Title: Homo sapiens PSMC1, 26S proteasome regulatory subunit 4 (entries 1 to 274 of 1098)

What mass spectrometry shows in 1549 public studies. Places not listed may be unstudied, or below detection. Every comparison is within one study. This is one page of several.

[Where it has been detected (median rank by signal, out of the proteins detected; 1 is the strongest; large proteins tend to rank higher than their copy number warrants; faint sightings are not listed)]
- HFFF-TERT fibroblasts (Homo sapiens with human cytomegalovirus); no. 70 of 5800 (1 study)
- hESC-derived organoids; no. 110 of 7200 (1 study)
- NCI-H1568 cells; no. 130 of 7200 (1 study)
- urothelial tumor cells; no. 110 of 3700 (1 study)
- DU145 cells; no. 160 of 6200 (2 studies, 140 to 170)
- urothelial tumoroids; no. 120 of 3800 (1 study)
- 1321N1 cells; no. 240 of 11000 (1 study)
- RC-K8 cells; no. 210 of 7800 (1 study)
- osteosarcoma cells; no. 210 of 7100 (1 study)
- HLE-B3 cells; no. 170 of 4600 (1 study)
- GP2d cells; no. 200 of 6200 (1 study)
- MRC-5 cells (Homo sapiens with Simian adenovirus Y25 with Severe acute respiratory syndrome coronavirus 2); no. 200 of 5900 (1 study)
- NIH:OVCAR-3 cells; no. 180 of 4900 (1 study)
- stem cell-derived islets; no. 180 of 4700 (1 study)
- fibroblasts (Homo sapiens with human cytomegalovirus); no. 220 of 6600 (1 study)
- giant cell tumor of bone cells; no. 230 of 7000 (1 study)
- A549 cells (Homo sapiens with Simian adenovirus Y25 with Severe acute respiratory syndrome coronavirus 2); no. 220 of 6400 (1 study)
- ES-2 cells; no. 200 of 4800 (1 study)
- urothelial cells (Homo sapiens with BK polyomavirus); no. 250 of 7500 (1 study)
- CaOV3 cells; no. 200 of 5000 (1 study)
- renal proximal tubular epithelial cells; no. 250 of 7500 (1 study)
- renal proximal tubular epithelial cells (Homo sapiens with BK polyomavirus); no. 260 of 7500 (1 study)
- BLM cells; no. 260 of 7700 (1 study)
- osteoblasts; no. 250 of 7100 (1 study)
- lymphoma cell lines; no. 290 of 9100 (1 study)
- SK-MEL-147 cells; no. 280 of 8000 (1 study)
- urothelial cells; no. 270 of 7500 (1 study)
- JJN-3 cells; no. 290 of 8400 (1 study)
- brain endothelial cells; no. 290 of 8500 (1 study)
- SNU-C5 cells (Homo sapiens with Escherichia coli); no. 300 of 9100 (1 study)
- mammary epithelial and breast cancer cell lines; no. 210 of 4300 (1 study)
- bladder cancer cell lines; no. 230 of 4900 (1 study)
- kidney endothelial cells; no. 300 of 8500 (1 study)
- DAOY cells; no. 250 of 5900 (2 studies, 150 to 360)
- aortic smooth muscle cells; no. 240 of 5300 (1 study)
- SNU-C5 cells; no. 300 of 8000 (1 study)
- placenta barrier model; no. 290 of 7000 (1 study)
- lung endothelial cells; no. 320 of 8500 (1 study)
- ovarian clear cell carcinoma cells; no. 270 of 6100 (1 study)
- KYSE-270 cells; no. 320 of 8300 (1 study)
- 1BR3-hTERT cells; no. 300 of 7400 (1 study)
- RKO cells; no. 250 of 5200 (9 studies, middle half 230 to 300)
- OECM-1 cells; no. 290 of 6700 (1 study)
- LS180 cells; no. 370 of 11000 (1 study)
- kidney tubular epithelial cells; no. 340 of 9200 (1 study)
- RD cells (Homo sapiens with Enterovirus A71); no. 180 of 2600 (1 study)
- NCI-H929 cells; no. 340 of 8500 (1 study)
- pancreatic cancer cells; no. 290 of 6300 (3 studies, 250 to 940)
- EBC-1 cells; no. 260 of 5000 (2 studies, 230 to 290)
- Ewing sarcoma xenograft tumors (Homo sapiens with Mus musculus); no. 280 of 5600 (1 study)
- SK-N-SH cells (Homo sapiens with Severe acute respiratory syndrome coronavirus 2); no. 250 of 4600 (1 study)
- cardiac endothelial cells; no. 340 of 8400 (1 study)
- HK-2 cells (Homo sapiens with Severe acute respiratory syndrome coronavirus 2); no. 240 of 4300 (1 study)
- iPSC-derived neural cells; no. 340 of 8300 (1 study)
- OV81.2 cells; no. 320 of 7200 (1 study)
- liver endothelial cells; no. 350 of 8400 (1 study)
- retinal pigment epithelium; no. 320 of 7100 (1 study)
- EA.hy926 cells; no. 340 of 7900 (2 studies, 210 to 470)
- naive pluripotent stem cells; no. 250 of 4300 (1 study)
- blood outgrowth endothelial cells; no. 350 of 8300 (1 study)
- hTERT RPE-1 cells; no. 330 of 7100 (3 studies, 310 to 610)
- SaOS-2 cells; no. 290 of 5400 (2 studies, 250 to 330)
- limbal epithelial stem cells; no. 250 of 4100 (1 study)
- IGROV1 cells; no. 290 of 5200 (1 study)
- LPS141 cells; no. 320 of 6600 (1 study)
- OCI-Ly1 cells; no. 360 of 7900 (1 study)
- HFFF-TERT fibroblasts (Homo sapiens with Human betaherpesvirus 5); no. 340 of 7000 (2 studies, 320 to 360)
- SQ20B cells; no. 230 of 3200 (1 study)
- OKF6/TERT1 cells; no. 260 of 4100 (1 study)
- iPSC-derived astrocytes (Homo sapiens with JC polyomavirus); no. 360 of 7600 (1 study)
- KM12L4a cells; no. 310 of 5600 (1 study)
- SEM cells; no. 370 of 8100 (1 study)
- SU.86.86 cells; no. 370 of 7900 (1 study)
- prostate cancer cells; no. 350 of 7100 (3 studies, 330 to 360)
- SW480 and SW620 cells; no. 260 of 3700 (1 study)
- breast cell lines; no. 210 of 2300 (1 study)
- differentiated neural progenitor cells; no. 330 of 5900 (1 study)
- medulloblastoma tumor; no. 390 of 8300 (1 study)
- HT-1080 cells; no. 300 of 5000 (5 studies, 230 to 480)
- SW480 cells; no. 350 of 6500 (9 studies, middle half 300 to 380)
- HCCLM3 cells; no. 330 of 5800 (1 study)
- A431 cells; no. 350 of 6200 (4 studies, 220 to 590)
- midbrain organoids; no. 290 of 4400 (2 studies, 210 to 370)
- colon cancer cells; no. 350 of 6100 (1 study)
- pluripotent stem cell-derived neurons; no. 280 of 4100 (1 study)
- tumor; no. 350 of 6200 (1 study)
- Purkinje cells; no. 260 of 3400 (1 study)
- A2780 cells; no. 360 of 6100 (4 studies, 210 to 520)
- CHME3 cells; no. 280 of 3800 (1 study)
- NALM-6 cells; no. 420 of 8100 (1 study)
- AC16 cells (Homo sapiens with Severe acute respiratory syndrome coronavirus 2); no. 310 of 4400 (1 study)
- trophoblast stem cells; no. 340 of 5200 (2 studies, 300 to 370)
- NCI-H1975 cells; no. 350 of 5500 (2 studies, 340 to 360)
- luminal progenitor cells; no. 360 of 5800 (1 study)
- pericytes (Homo sapiens with Human immunodeficiency virus 1 with Severe acute respiratory syndrome coronavirus 2); no. 380 of 6500 (1 study)
- pericytes (Homo sapiens with Severe acute respiratory syndrome coronavirus 2); no. 380 of 6500 (1 study)
- iPSC-derived cardioids; no. 320 of 4600 (1 study)
- EGI-1 cells; no. 360 of 5800 (1 study)
- aortic endothelial cells; no. 380 of 6100 (2 studies, 300 to 450)
- HEL cells; no. 360 of 5500 (1 study)
- C-28/I2 cells; no. 300 of 3800 (1 study)
- SW1463 cells; no. 450 of 8600 (1 study)
- trophectoderm-like cells; no. 460 of 8600 (1 study)
- PSN1 cells; no. 470 of 8900 (1 study)
- U251 cells; no. 370 of 5400 (3 studies, 350 to 500)
- SKOV3-IP1 cells; no. 400 of 6300 (1 study)
- internal thoracic artery endothelial cells; no. 280 of 3000 (1 study)
- AMO-1 cells; no. 320 of 3900 (2 studies, 300 to 330)
- Ishikawa cells; no. 370 of 5400 (2 studies, 200 to 540)
- JHOC-5 cells; no. 420 of 6900 (2 studies, 220 to 620)
- SK-OV-3 cells; no. 320 of 3900 (5 studies, 200 to 490)
- stem cell-derived cerebral organoids; no. 380 of 5600 (1 study)
- Huh7 cells (Homo sapiens with Severe acute respiratory syndrome coronavirus 2); no. 390 of 5900 (2 studies, 300 to 480)
- LS174T cells; no. 350 of 4700 (2 studies, 230 to 480)
- HCT116 cells; no. 370 of 5100 (34 studies, middle half 320 to 470)
- WM239A cells; no. 430 of 7200 (1 study)
- TEX cells; no. 420 of 6800 (1 study)
- KBM-7 cells; no. 450 of 7500 (1 study)
- MAST109 cells; no. 480 of 8700 (1 study)
- U1 cells (Homo sapiens with Human immunodeficiency virus 1); no. 420 of 6400 (1 study)
- ABC-1 cells; no. 300 of 3300 (1 study)
- A549-hACE2 cells; no. 430 of 6700 (1 study)
- Mast97 cells; no. 490 of 8700 (1 study)
- TT cells; no. 470 of 8100 (1 study)
- PNT1A cells; no. 380 of 5300 (1 study)
- Ewing sarcoma cells; no. 450 of 7300 (1 study)
- medulloblastoma; no. 460 of 7700 (2 studies, 380 to 550)
- MOLT-4 cells; no. 400 of 5600 (2 studies, 320 to 470)
- 143B cells; no. 360 of 4500 (1 study)
- Flp-In T-REx 293 cells; no. 490 of 8300 (1 study)
- dermal lymphatic endothelial cells; no. 370 of 4600 (1 study)
- gastric cancer cell lines; no. 470 of 7500 (1 study)
- 293T cells (Homo sapiens with Severe acute respiratory syndrome coronavirus 2); no. 470 of 7600 (1 study)
- COR-L24 cells; no. 500 of 8500 (1 study)
- MFM223 and MDA-MB-231 cells; no. 450 of 6900 (1 study)
- ERα-CALUX cells; no. 370 of 4700 (1 study)
- A549-hACE2 cells (Homo sapiens with Severe acute respiratory syndrome coronavirus 2); no. 440 of 6700 (1 study)
- HAP1 cells; no. 460 of 7000 (11 studies, middle half 380 to 610)
- iPSC-derived neuronal cells; no. 480 of 7600 (1 study)
- KM12C cells; no. 450 of 6800 (1 study)
- OVCAR-3 cells; no. 470 of 7300 (3 studies, 280 to 660)
- OVSAHO cells; no. 380 of 5000 (1 study)
- HFFF-TERT fibroblasts; no. 450 of 6900 (2 studies, 410 to 500)
- HFFF-TERT fibroblasts (Homo sapiens with Vaccinia virus); no. 460 of 6900 (2 studies, 410 to 500)
- BT-549 cells; no. 420 of 5900 (4 studies, 240 to 680)
- blood plasma (Homo sapiens with Severe acute respiratory syndrome coronavirus 2); no. 94 of 290 (1 study)
- UM-UC-3 cells; no. 360 of 4100 (2 studies, 320 to 400)
- HUVEC; no. 430 of 6000 (7 studies, 300 to 780)
- A673 cells; no. 430 of 5900 (2 studies, 410 to 450)
- Calu-3 cells (Homo sapiens with Severe acute respiratory syndrome coronavirus 2); no. 480 of 7400 (4 studies, 310 to 580)
- A1847 cells; no. 370 of 4400 (1 study)
- skin organoid epidermis; no. 470 of 7100 (1 study)
- pericytes; no. 450 of 6500 (1 study)
- OPM-2 cells; no. 510 of 8100 (1 study)
- iPSC-derived podocytes; no. 330 of 3400 (1 study)
- MM6 cells; no. 440 of 5900 (1 study)
- embryonic stem cells; no. 480 of 7100 (6 studies, 290 to 720)
- HFFF2 cells (Homo sapiens with Human betaherpesvirus 5); no. 470 of 6800 (1 study)
- HepAD38 cells; no. 380 of 4400 (1 study)
- LX-2 cells; no. 490 of 7300 (2 studies, 300 to 680)
- GAMG cells; no. 480 of 7000 (2 studies, 340 to 610)
- BJ-5ta cells; no. 460 of 6400 (1 study)
- transplanted colon organoids; no. 390 of 4700 (1 study)
- KCNR cells; no. 540 of 8700 (1 study)
- iPSC-derived cardiac cells; no. 480 of 6800 (1 study)
- cortical organoids; no. 400 of 4800 (5 studies, 210 to 500)
- SiHa cells (Homo sapiens with Human papillomavirus type 16); no. 360 of 3900 (1 study)
- HEL92.1.7 cells; no. 440 of 5800 (1 study)
- brain microvascular endothelial cells; no. 400 of 4900 (5 studies, 370 to 730)
- H9 embryonic stem cells; no. 390 of 4600 (1 study)
- NCI-H2030 cells; no. 440 of 5600 (2 studies, 370 to 500)
- D283 Med cells; no. 570 of 9600 (1 study)
- LP-1 cells; no. 530 of 8100 (1 study)
- MIA PaCa-2 cells; no. 420 of 5100 (13 studies, middle half 330 to 500)
- BeWo b30 cells; no. 370 of 4000 (1 study)
- SCC13 cells; no. 390 of 4400 (1 study)
- neural stem cells; no. 540 of 8400 (2 studies, 540 to 550)
- glioma stem cells; no. 500 of 7000 (3 studies, 320 to 660)
- KM12 cells; no. 440 of 5500 (2 studies, 300 to 590)
- MNT-1 cells; no. 450 of 5800 (2 studies, 330 to 580)
- Huh7 cells (Homo sapiens with MERS coronavirus); no. 490 of 6900 (1 study)
- JSQ-3 cells; no. 340 of 3300 (1 study)
- A375 cells; no. 440 of 5500 (15 studies, middle half 390 to 620)
- NCI-H838 cells; no. 340 of 3100 (1 study)
- SIG-M5 cells; no. 460 of 5800 (1 study)
- BEAS-2B cells; no. 430 of 5100 (2 studies, 300 to 560)
- A375R cells; no. 450 of 5600 (1 study)
- A549 cells; no. 480 of 6200 (33 studies, middle half 410 to 540)
- low-grade serous ovarian carcinoma cell lines; no. 450 of 5500 (1 study)
- PC-3 cells; no. 460 of 5800 (10 studies, middle half 380 to 500)
- SK-MEL-2 cells; no. 500 of 6600 (1 study)
- H1975 cells; no. 340 of 3000 (1 study)
- endothelial cells; no. 320 of 2700 (2 studies, 200 to 430)
- Huh7 cells (Homo sapiens with SARS coronavirus); no. 490 of 6500 (1 study)
- NT2-D1 cells; no. 430 of 4800 (1 study)
- tumor pericytes; no. 460 of 5600 (1 study)
- Merkel cell carcinoma xenograft tumor (Homo sapiens with Mus musculus); no. 640 of 11000 (1 study)
- T-ALL cells; no. 530 of 7500 (1 study)
- ARPE-19 cells; no. 500 of 6600 (2 studies, 500 to 510)
- Panc-1 cells; no. 450 of 5300 (9 studies, middle half 400 to 590)
- bronchial epithelial cells (Homo sapiens with Severe acute respiratory syndrome-related coronavirus); no. 460 of 5400 (1 study)
- induced pluripotent stem cells; no. 520 of 7000 (20 studies, middle half 440 to 630)
- HFF-1 cells (Homo sapiens with Human betaherpesvirus 5); no. 440 of 5100 (1 study)
- SH-SY5Y cells; no. 520 of 7100 (16 studies, middle half 460 to 710)
- metastatic pancreatic ductal adenocarcinoma tumor; no. 520 of 7000 (1 study)
- Calu-3 cells; no. 540 of 7400 (2 studies, 420 to 660)
- H1299 cells; no. 540 of 7300 (3 studies, 370 to 560)
- iPSC-derived neurons; no. 520 of 6800 (6 studies, 400 to 750)
- SCaBER cells; no. 470 of 5400 (1 study)
- NB1 cells; no. 580 of 8300 (2 studies, 510 to 650)
- brainstem organoids; no. 350 of 3000 (1 study)
- SeAx cells; no. 380 of 3500 (1 study)
- Jurkat cells; no. 480 of 5600 (19 studies, middle half 420 to 570)
- Caki-2 cells; no. 370 of 3300 (1 study)
- MCF7 and T47D cells; no. 560 of 7400 (1 study)
- bone marrow mesenchymal stem cells; no. 410 of 4000 (3 studies, 160 to 480)
- cancer-associated fibroblasts; no. 530 of 6700 (2 studies, 360 to 700)
- CD34+ hematopoietic stem/progenitor cells; no. 540 of 7000 (1 study)
- cartilage chondrocytes; no. 360 of 3100 (1 study)
- bronchial epithelial cells (Homo sapiens with Severe acute respiratory syndrome coronavirus 2); no. 480 of 5400 (1 study)
- KG-1a cells; no. 500 of 6000 (1 study)
- choroid plexus organoids; no. 520 of 6300 (1 study)
- Caco-2 cells (Homo sapiens with Severe acute respiratory syndrome coronavirus 2); no. 460 of 5100 (4 studies, 340 to 530)
- A549 cells (Homo sapiens with Influenza B virus); no. 480 of 5300 (1 study)
- Flp-In 293 cells; no. 570 of 7700 (1 study)
- stratum corneum; no. 390 of 3500 (1 study)
- Mono-Mac-6 cells; no. 510 of 6000 (1 study)
- epithelial cells; no. 350 of 2900 (1 study)
- Ramos cells; no. 440 of 4500 (5 studies, 310 to 660)
- prefrontal cortex; no. 610 of 8500 (1 study)
- U2OS cells; no. 460 of 4800 (20 studies, middle half 370 to 590)
- NCI-H1650 cells; no. 380 of 3300 (1 study)
- mesenchymal stem cells; no. 460 of 4800 (4 studies, 390 to 800)
- meibomian gland carcinoma cells; no. 410 of 3800 (1 study)
- iPS cells; no. 390 of 3400 (5 studies, 380 to 470)
- KM12SM cells; no. 540 of 6700 (1 study)
- SK-MEL-28 cells; no. 560 of 7000 (2 studies, 350 to 760)
- RMG-1 cells; no. 340 of 2500 (1 study)
- patient-derived tumoroids; no. 540 of 6600 (1 study)
- MD55A3 cells; no. 590 of 7700 (1 study)
- UT-7 cells; no. 520 of 5900 (1 study)
- NCH82 cells; no. 340 of 2600 (1 study)
- melanoma; no. 580 of 7300 (3 studies, 220 to 710)
- colon goblet cells; no. 560 of 6800 (1 study)
- T24 cells; no. 370 of 3000 (3 studies, 350 to 450)
- K029A cells; no. 550 of 6600 (1 study)
- pluripotent stem cells; no. 510 of 5600 (1 study)
- lentoid bodies; no. 640 of 8700 (1 study)
- iPSC-derived cortical neurons; no. 500 of 5500 (2 studies, 290 to 720)
- neural stem cell spheroids; no. 350 of 2600 (1 study)
- AGS cells; no. 500 of 5300 (3 studies, 470 to 530)
- iPSC-derived dopaminergic neurons; no. 640 of 8800 (1 study)
- cervical squamous cell carcinoma cells; no. 550 of 6300 (1 study)
- cerebral organoids; no. 500 of 5400 (9 studies, middle half 420 to 670)
- SK-N-BE(2) cells (Homo sapiens with Human alphaherpesvirus 3); no. 520 of 5600 (1 study)
- SD-1 cells; no. 520 of 5700 (1 study)
- 293T cells; no. 510 of 5400 (2 studies, 470 to 540)
- A-498 cells; no. 510 of 5300 (2 studies, 500 to 510)
- A549 cells (Homo sapiens with Severe acute respiratory syndrome coronavirus 2); no. 440 of 4100 (4 studies, 310 to 560)
- A549 cells (Homo sapiens with Human adenovirus C serotype 5); no. 520 of 5600 (1 study)
- Patu-T cells; no. 370 of 2800 (1 study)
- cultured cancer cells; no. 640 of 8300 (1 study)
- QBI-293 cells; no. 580 of 7000 (1 study)
- A431/CCKBR cells; no. 420 of 3500 (1 study)
- cancer cell lines; no. 590 of 6900 (2 studies, 270 to 900)
- SK-N-BE(2) cells; no. 570 of 6600 (2 studies, 530 to 610)
- fibroblasts (Homo sapiens with Human betaherpesvirus 5); no. 580 of 6900 (1 study)
- MKL-1 cells (Homo sapiens with Merkel cell polyomavirus); no. 440 of 3900 (1 study)
- GSC456 glioblastoma stem cells; no. 590 of 7000 (1 study)
- WI-38 cells; no. 360 of 2500 (1 study)
- HMy2.C1R cells; no. 620 of 7700 (1 study)
- infected red blood cells (Plasmodium falciparum with Homo sapiens); no. 310 of 1900 (1 study)
- SCC61 cells; no. 410 of 3300 (1 study)
- MRC-5 cells; no. 420 of 3500 (3 studies, 220 to 780)